**Cell surface glycoproteins of human OVCAR-8 ovarian cancer cells carrying a control guide (rows 1–219 of 1314)**

Surface glycans on intact OVCAR-8 ovarian carcinoma cells were oxidized with periodate and tagged with biocytin hydrazide, after which the biotinylated proteins were captured on streptavidin-type beads and digested for label-free proteomics. The cells carried Cas9 and a guide against the yeast gene GAL4, a non-targeting CRISPR control.

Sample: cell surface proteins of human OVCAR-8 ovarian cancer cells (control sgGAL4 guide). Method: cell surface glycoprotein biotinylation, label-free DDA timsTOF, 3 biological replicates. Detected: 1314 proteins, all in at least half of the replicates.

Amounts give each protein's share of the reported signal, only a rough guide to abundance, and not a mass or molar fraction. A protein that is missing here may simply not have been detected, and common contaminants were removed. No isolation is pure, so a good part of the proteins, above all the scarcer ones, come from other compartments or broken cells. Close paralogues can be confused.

| Gene | Accession | Protein name | Share (%) | Seen in |
| --- | --- | --- | --- | --- |
| AHNAK | Q09666 | Neuroblast differentiation-associated protein AHNAK | 4 | 3/3 |
| CD44 | P16070 | CD44 antigen | 2.4 | 3/3 |
| ITGB1 | P05556 | Integrin beta-1 | 1.9 | 3/3 |
| BSG | P35613 | Basigin | 1.9 | 3/3 |
| F3 | P13726 | Tissue factor | 1.8 | 3/3 |
| NT5E | P21589 | 5'-nucleotidase | 1.7 | 3/3 |
| ATP1B3 | P54709 | Sodium/potassium-transporting ATPase subunit beta-3 | 1.5 | 3/3 |
| ANPEP | P15144 | Aminopeptidase N | 1.5 | 3/3 |
| SLC3A2 | P08195 | Amino acid transporter heavy chain SLC3A2 | 1.4 | 3/3 |
| ICAM1 | P05362 | Intercellular adhesion molecule 1 | 1.1 | 3/3 |
| ALCAM | Q13740 | CD166 antigen | 0.97 | 3/3 |
| SLC1A5 | Q15758 | Neutral amino acid transporter B(0) | 0.91 | 3/3 |
| L1CAM | P32004 | Neural cell adhesion molecule L1 | 0.88 | 3/3 |
| CDH2 | P19022 | Cadherin-2 | 0.81 | 3/3 |
| CD83 | Q01151 | CD83 antigen | 0.81 | 2/3 |
| PODXL | O00592 | Podocalyxin | 0.78 | 3/3 |
| CEMIP2 | Q9UHN6 | Cell surface hyaluronidase CEMIP2 | 0.74 | 3/3 |
| EPHA2 | P29317 | Ephrin type-A receptor 2 | 0.71 | 3/3 |
| MCAM | P43121 | Cell surface glycoprotein MUC18 | 0.7 | 3/3 |
| ATP1A1 | P05023 | Sodium/potassium-transporting ATPase subunit alpha-1 | 0.68 | 3/3 |
| CD47 | Q08722 | Leukocyte surface antigen CD47 | 0.65 | 3/3 |
| ITGA3 | P26006 | Integrin alpha-3 | 0.65 | 3/3 |
| HSP90AB1 | P08238 | Heat shock protein HSP 90-beta | 0.61 | 3/3 |
| VIM | P08670 | Vimentin | 0.59 | 3/3 |
| KRT8 | P05787 | Keratin, type II cytoskeletal 8 | 0.58 | 3/3 |
| DST | Q03001 | Dystonin | 0.57 | 3/3 |
| PROCR | Q9UNN8 | Endothelial protein C receptor | 0.54 | 3/3 |
| PTK7 | Q13308 | Inactive tyrosine-protein kinase 7 | 0.52 | 3/3 |
| YWHAH | Q04917 | 14-3-3 protein eta | 0.52 | 3/3 |
| KRT19 | P08727 | Keratin, type I cytoskeletal 19 | 0.5 | 3/3 |
| PKN2 | Q16513 | Serine/threonine-protein kinase N2 | 0.49 | 3/3 |
| HSPA5 | P11021 | Endoplasmic reticulum chaperone BiP | 0.48 | 3/3 |
| EGFR | P00533 | Epidermal growth factor receptor | 0.48 | 3/3 |
| ANXA2 | P07355 | Annexin A2 | 0.47 | 3/3 |
| ACTN1 | P12814 | Alpha-actinin-1 | 0.45 | 3/3 |
| HSPA8 | P11142 | Heat shock cognate 71 kDa protein | 0.45 | 3/3 |
| DSG2 | Q14126 | Desmoglein-2 | 0.43 | 3/3 |
| RPS3 | P23396 | Small ribosomal subunit protein uS3 | 0.43 | 3/3 |
| EMP3 | P54852 | Epithelial membrane protein 3 | 0.42 | 3/3 |
| DAG1 | Q14118 | Dystroglycan 1 | 0.41 | 3/3 |
| SLC2A1 | P11166 | Solute carrier family 2, facilitated glucose transporter member 1 | 0.41 | 3/3 |
| PPIA | P62937 | Peptidyl-prolyl cis-trans isomerase A | 0.4 | 3/3 |
| PRDX1 | Q06830 | Peroxiredoxin-1 | 0.4 | 3/3 |
| SLC25A5 | P05141 | ADP/ATP translocase 2 | 0.4 | 3/3 |
| CFL1 | P23528 | Cofilin-1 | 0.39 | 3/3 |
| SLC7A5 | Q01650 | Large neutral amino acids transporter small subunit 1 | 0.37 | 3/3 |
| CD59 | P13987 | CD59 glycoprotein | 0.37 | 3/3 |
| SLC23A2 | Q9UGH3 | Solute carrier family 23 member 2 | 0.37 | 3/3 |
| GNAS | Q5JWF2 | Guanine nucleotide-binding protein G(s) subunit alpha isoforms XLas | 0.37 | 3/3 |
| ITGA6 | P23229 | Integrin alpha-6 | 0.36 | 3/3 |
| EEF2 | P13639 | Elongation factor 2 | 0.36 | 3/3 |
| FLNC | Q14315 | Filamin-C | 0.35 | 3/3 |
| TXN | P10599 | Thioredoxin | 0.35 | 3/3 |
| SLC16A1 | P53985 | Monocarboxylate transporter 1 | 0.34 | 3/3 |
| CTNNB1 | P35222 | Catenin beta-1 | 0.34 | 3/3 |
| PVR | P15151 | Poliovirus receptor | 0.34 | 3/3 |
| BST2 | Q10589 | Bone marrow stromal antigen 2 | 0.34 | 3/3 |
| DOCK5 | Q9H7D0 | Dedicator of cytokinesis protein 5 | 0.34 | 3/3 |
| SLC4A2 | P04920 | Anion exchange protein 2 | 0.33 | 3/3 |
| RAB10 | P61026 | Ras-related protein Rab-10 | 0.32 | 3/3 |
| CD58 | P19256 | Lymphocyte function-associated antigen 3 | 0.32 | 3/3 |
| SLC7A1 | P30825 | High affinity cationic amino acid transporter 1 | 0.31 | 3/3 |
| ARF1 | P84077 | ADP-ribosylation factor 1 | 0.31 | 3/3 |
| EFNB1 | P98172 | Ephrin-B1 | 0.31 | 3/3 |
| NECTIN2 | Q92692 | Nectin-2 | 0.3 | 3/3 |
| ITGAV | P06756 | Integrin alpha-V | 0.29 | 3/3 |
| PLXNB2 | O15031 | Plexin-B2 | 0.29 | 3/3 |
| TFRC | P02786 | Transferrin receptor protein 1 | 0.28 | 3/3 |
| ITGA5 | P08648 | Integrin alpha-5 | 0.28 | 3/3 |
| ADGRE5 | P48960 | Adhesion G protein-coupled receptor E5 | 0.28 | 3/3 |
| S100A10 | P60903 | Protein S100-A10 | 0.28 | 3/3 |
| ADGRL2 | O95490 | Adhesion G protein-coupled receptor L2 | 0.27 | 3/3 |
| ATP1B1 | P05026 | Sodium/potassium-transporting ATPase subunit beta-1 | 0.27 | 3/3 |
| HSPA1A | P0DMV8 | Heat shock 70 kDa protein 1A | 0.26 | 3/3 |
| SLC38A5 | Q8WUX1 | Sodium-coupled neutral amino acid transporter 5 | 0.25 | 3/3 |
| ENO1 | P06733 | Alpha-enolase | 0.25 | 3/3 |
| CSPG4 | Q6UVK1 | Chondroitin sulfate proteoglycan 4 | 0.25 | 3/3 |
| ROR2 | Q01974 | Tyrosine-protein kinase transmembrane receptor ROR2 | 0.25 | 3/3 |
| MPZL1 | O95297 | Myelin protein zero-like protein 1 | 0.25 | 3/3 |
| CD70 | P32970 | CD70 antigen | 0.24 | 3/3 |
| GNB1 | P62873 | Guanine nucleotide-binding protein G(I)/G(S)/G(T) subunit beta-1 | 0.24 | 3/3 |
| TPM1 | P09493 | Tropomyosin alpha-1 chain | 0.24 | 3/3 |
| HSPD1 | P10809 | 60 kDa heat shock protein, mitochondrial | 0.24 | 3/3 |
| CD109 | Q6YHK3 | CD109 antigen | 0.24 | 3/3 |
| TMEM123 | Q8N131 | Porimin | 0.24 | 3/3 |
| BCAM | P50895 | Basal cell adhesion molecule | 0.23 | 3/3 |
| HSPB1 | P04792 | Heat shock protein beta-1 | 0.23 | 3/3 |
| AXL | P30530 | Tyrosine-protein kinase receptor UFO | 0.23 | 3/3 |
| CLTC | Q00610 | Clathrin heavy chain 1 | 0.23 | 3/3 |
| CORO1C | Q9ULV4 | Coronin-1C | 0.23 | 3/3 |
| SLC25A3 | Q00325 | Solute carrier family 25 member 3 | 0.22 | 3/3 |
| PLEC | Q15149 | Plectin | 0.21 | 3/3 |
| CAV1 | Q03135 | Caveolin-1 | 0.21 | 3/3 |
| EZR | P15311 | Ezrin | 0.21 | 3/3 |
| ICAM2 | P13598 | Intercellular adhesion molecule 2 | 0.21 | 3/3 |
| SCARB1 | Q8WTV0 | Scavenger receptor class B member 1 | 0.2 | 3/3 |
| HSP90B1 | P14625 | Endoplasmin | 0.2 | 3/3 |
| CLIC1 | O00299 | Chloride intracellular channel protein 1 | 0.2 | 3/3 |
| NAE1 | Q13564 | NEDD8-activating enzyme E1 regulatory subunit | 0.19 | 3/3 |
| FLNB | O75369 | Filamin-B | 0.19 | 3/3 |
| SMPDL3B | Q92485 | Acid sphingomyelinase-like phosphodiesterase 3b | 0.19 | 3/3 |
| CACNA2D1 | P54289 | Voltage-dependent calcium channel subunit alpha-2/delta-1 | 0.18 | 3/3 |
| KIRREL1 | Q96J84 | Kin of IRRE-like protein 1 | 0.18 | 3/3 |
| RACK1 | P63244 | Small ribosomal subunit protein RACK1 | 0.18 | 3/3 |
| GNAI2 | P04899 | Guanine nucleotide-binding protein G(i) subunit alpha-2 | 0.18 | 3/3 |
| PANX1 | Q96RD7 | Pannexin-1 | 0.18 | 3/3 |
| VAPA | Q9P0L0 | Vesicle-associated membrane protein-associated protein A | 0.18 | 3/3 |
| PTK2 | Q05397 | Focal adhesion kinase 1 | 0.18 | 3/3 |
| SDC1 | P18827 | Syndecan-1 | 0.17 | 3/3 |
| ECE1 | P42892 | Endothelin-converting enzyme 1 | 0.17 | 3/3 |
| NPTN | Q9Y639 | Neuroplastin | 0.17 | 3/3 |
| CTNNA1 | P35221 | Catenin alpha-1 | 0.17 | 3/3 |
| EPHB2 | P29323 | Ephrin type-B receptor 2 | 0.16 | 3/3 |
| NME1 | P15531 | Nucleoside diphosphate kinase A | 0.16 | 3/3 |
| ROBO1 | Q9Y6N7 | Roundabout homolog 1 | 0.16 | 3/3 |
| ARL2 | P36404 | ADP-ribosylation factor-like protein 2 | 0.16 | 3/3 |
| FLNA | P21333 | Filamin-A | 0.16 | 3/3 |
| CCT3 | P49368 | T-complex protein 1 subunit gamma | 0.16 | 3/3 |
| SLC29A1 | Q99808 | Equilibrative nucleoside transporter 1 | 0.16 | 3/3 |
| HNRNPF | P52597 | Heterogeneous nuclear ribonucleoprotein F | 0.15 | 3/3 |
| PLXNA1 | Q9UIW2 | Plexin-A1 | 0.15 | 3/3 |
| FASN | P49327 | Fatty acid synthase | 0.15 | 3/3 |
| MMP14 | P50281 | Matrix metalloproteinase-14 | 0.15 | 3/3 |
| RAC1 | P63000 | Ras-related C3 botulinum toxin substrate 1 | 0.15 | 3/3 |
| MYH9 | P35579 | Myosin-9 | 0.15 | 3/3 |
| MACF1 | Q9UPN3 | Microtubule-actin cross-linking factor 1, isoforms 1/2/3/4/5 | 0.15 | 3/3 |
| LAMP1 | P11279 | Lysosome-associated membrane glycoprotein 1 | 0.15 | 3/3 |
| LDLR | P01130 | Low-density lipoprotein receptor | 0.14 | 3/3 |
| TPBG | Q13641 | Trophoblast glycoprotein | 0.14 | 3/3 |
| ATP5F1A | P25705 | ATP synthase F(1) complex subunit alpha, mitochondrial | 0.14 | 3/3 |
| IGF2R | P11717 | Cation-independent mannose-6-phosphate receptor | 0.14 | 3/3 |
| GNB4 | Q9HAV0 | Guanine nucleotide-binding protein subunit beta-4 | 0.14 | 3/3 |
| SCAMP1 | O15126 | Secretory carrier-associated membrane protein 1 | 0.14 | 3/3 |
| ABCC1 | P33527 | Multidrug resistance-associated protein 1 | 0.14 | 3/3 |
| UBR4 | Q5T4S7 | E3 ubiquitin-protein ligase UBR4 | 0.14 | 3/3 |
| PTPRF | P10586 | Receptor-type tyrosine-protein phosphatase F | 0.14 | 3/3 |
| JUP | P14923 | Junction plakoglobin | 0.13 | 3/3 |
| S100A9 | P06702 | Protein S100-A9 | 0.13 | 3/3 |
| FGFR1 | P11362 | Fibroblast growth factor receptor 1 | 0.13 | 3/3 |
| CDH4 | P55283 | Cadherin-4 | 0.13 | 3/3 |
| DDX3X | O00571 | ATP-dependent RNA helicase DDX3X | 0.13 | 3/3 |
| MSLN | Q13421 | Mesothelin | 0.13 | 3/3 |
| SLC38A2 | Q96QD8 | Sodium-coupled neutral amino acid symporter 2 | 0.13 | 3/3 |
| CD99 | P14209 | CD99 antigen | 0.13 | 3/3 |
| BTN2A1 | Q7KYR7 | Butyrophilin subfamily 2 member A1 | 0.13 | 3/3 |
| CD46 | P15529 | Membrane cofactor protein | 0.13 | 3/3 |
| ADAM10 | O14672 | Disintegrin and metalloproteinase domain-containing protein 10 | 0.12 | 3/3 |
| SLC4A7 | Q9Y6M7 | Sodium bicarbonate cotransporter 3 | 0.12 | 3/3 |
| CLIC4 | Q9Y696 | Chloride intracellular channel protein 4 | 0.12 | 3/3 |
| CAVIN1 | Q6NZI2 | Caveolae-associated protein 1 | 0.12 | 3/3 |
| CANX | P27824 | Calnexin | 0.12 | 3/3 |
| RAP1A | P62834 | Ras-related protein Rap-1A | 0.12 | 3/3 |
| FZD2 | Q14332 | Frizzled-2 | 0.12 | 3/3 |
| TGM2 | P21980 | Protein-glutamine gamma-glutamyltransferase 2 | 0.11 | 3/3 |
| SLC20A2 | Q08357 | Sodium-dependent phosphate transporter 2 | 0.11 | 3/3 |
| STOM | P27105 | Stomatin | 0.11 | 3/3 |
| NCSTN | Q92542 | Nicastrin | 0.11 | 3/3 |
| PARK7 | Q99497 | Parkinson disease protein 7 | 0.11 | 3/3 |
| PIEZO1 | Q92508 | Piezo-type mechanosensitive ion channel component 1 | 0.11 | 3/3 |
| SLC7A6 | Q92536 | Y+L amino acid transporter 2 | 0.11 | 3/3 |
| GSTP1 | P09211 | Glutathione S-transferase P | 0.11 | 3/3 |
| MYO1C | O00159 | Unconventional myosin-Ic | 0.11 | 3/3 |
| PHB2 | Q99623 | Prohibitin-2 | 0.11 | 3/3 |
| XRCC5 | P13010 | X-ray repair cross-complementing protein 5 | 0.1 | 3/3 |
| DIAPH1 | O60610 | Protein diaphanous homolog 1 | 0.1 | 3/3 |
| SPTBN4 | Q9H254 | Spectrin beta chain, non-erythrocytic 4 | 0.1 | 3/3 |
| ADAM9 | Q13443 | Disintegrin and metalloproteinase domain-containing protein 9 | 0.1 | 3/3 |
| S1PR1 | P21453 | Sphingosine 1-phosphate receptor 1 | 0.1 | 3/3 |
| DYNC1LI1 | Q9Y6G9 | Cytoplasmic dynein 1 light intermediate chain 1 | 0.1 | 3/3 |
| GSN | P06396 | Gelsolin | 0.1 | 3/3 |
| GOT2 | P00505 | Aspartate aminotransferase, mitochondrial | 0.1 | 3/3 |
| ITGB5 | P18084 | Integrin beta-5 | 0.1 | 3/3 |
| DBN1 | Q16643 | Drebrin | 0.1 | 3/3 |
| VCL | P18206 | Vinculin | 0.099 | 3/3 |
| MAP4 | P27816 | Microtubule-associated protein 4 | 0.099 | 3/3 |
| MICB | Q29980 | MHC class I polypeptide-related sequence B | 0.099 | 3/3 |
| KPNA2 | P52292 | Importin subunit alpha-1 | 0.098 | 3/3 |
| CTNNA2 | P26232 | Catenin alpha-2 | 0.097 | 3/3 |
| MME | P08473 | Neprilysin | 0.097 | 3/3 |
| LRRC8A | Q8IWT6 | Volume-regulated anion channel subunit LRRC8A | 0.094 | 3/3 |
| RELT | Q969Z4 | Tumor necrosis factor receptor superfamily member 19L | 0.094 | 3/3 |
| IQGAP1 | P46940 | Ras GTPase-activating-like protein IQGAP1 | 0.094 | 3/3 |
| ERBB2 | P04626 | Receptor tyrosine-protein kinase erbB-2 | 0.093 | 3/3 |
| SYNE2 | Q8WXH0 | Nesprin-2 | 0.093 | 3/3 |
| NECTIN3 | Q9NQS3 | Nectin-3 | 0.093 | 3/3 |
| SLC25A4 | P12235 | ADP/ATP translocase 1 | 0.092 | 3/3 |
| SMAGP | Q0VAQ4 | Small cell adhesion glycoprotein | 0.092 | 3/3 |
| CXADR | P78310 | Coxsackievirus and adenovirus receptor | 0.091 | 3/3 |
| SLC16A3 | O15427 | Monocarboxylate transporter 4 | 0.09 | 3/3 |
| LRRC8E | Q6NSJ5 | Volume-regulated anion channel subunit LRRC8E | 0.09 | 3/3 |
| SLC31A1 | O15431 | High affinity copper uptake protein 1 | 0.09 | 3/3 |
| SLC9A1 | P19634 | Sodium/hydrogen exchanger 1 | 0.089 | 3/3 |
| TLN1 | Q9Y490 | Talin-1 | 0.089 | 3/3 |
| APOE | P02649 | Apolipoprotein E | 0.089 | 3/3 |
| DNM1 | Q05193 | Dynamin-1 | 0.088 | 3/3 |
| NOTCH2 | Q04721 | Neurogenic locus notch homolog protein 2 | 0.088 | 3/3 |
| CD276 | Q5ZPR3 | CD276 antigen | 0.088 | 3/3 |
| SLC5A6 | Q9Y289 | Sodium-dependent multivitamin transporter | 0.087 | 3/3 |
| CTNND1 | O60716 | Catenin delta-1 | 0.087 | 3/3 |
| EXOC4 | Q96A65 | Exocyst complex component 4 | 0.086 | 3/3 |
| DMD | P11532 | Dystrophin | 0.086 | 2/3 |
| KHDRBS1 | Q07666 | KH domain-containing, RNA-binding, signal transduction-associated protein 1 | 0.086 | 3/3 |
| RAB3B | P20337 | Ras-related protein Rab-3B | 0.085 | 3/3 |
| SLC38A1 | Q9H2H9 | Sodium-coupled neutral amino acid symporter 1 | 0.085 | 3/3 |
| SLC30A1 | Q9Y6M5 | Proton-coupled zinc antiporter SLC30A1 | 0.084 | 3/3 |
| IL6ST | P40189 | Interleukin-6 receptor subunit beta | 0.084 | 3/3 |
| MYADM | Q96S97 | Myeloid-associated differentiation marker | 0.084 | 3/3 |
| LRRC8C | Q8TDW0 | Volume-regulated anion channel subunit LRRC8C | 0.083 | 3/3 |
| DYNLL2 | Q96FJ2 | Dynein light chain 2, cytoplasmic | 0.083 | 3/3 |
| VDAC1 | P21796 | Non-selective voltage-gated ion channel VDAC1 | 0.083 | 3/3 |
| HM13 | Q8TCT9 | Signal peptide peptidase | 0.082 | 3/3 |
| SLC2A3 | P11169 | Solute carrier family 2, facilitated glucose transporter member 3 | 0.081 | 3/3 |
| INPP4A | Q96PE3 | Inositol polyphosphate-4-phosphatase type I A | 0.081 | 3/3 |
| YES1 | P07947 | Tyrosine-protein kinase Yes | 0.081 | 3/3 |
| LIMA1 | Q9UHB6 | LIM domain and actin-binding protein 1 | 0.08 | 3/3 |
| EHD1 | Q9H4M9 | EH domain-containing protein 1 | 0.08 | 3/3 |
| SLC12A2 | P55011 | Solute carrier family 12 member 2 | 0.078 | 3/3 |
| S100A8 | P05109 | Protein S100-A8 | 0.078 | 3/3 |
| ANXA5 | P08758 | Annexin A5 | 0.078 | 3/3 |

Adhesion and transport glycoproteins such as CD44, integrin beta-1, basigin, tissue factor, CD73 (NT5E), aminopeptidase N and SLC3A2 dominate, along with EphA2, the antigen recognized by the CAR macrophages used in the study. Abundant intracellular proteins such as HSP90, vimentin, keratins and cofilin also appear, as is common in surface capture where some cytoplasmic proteins are carried through.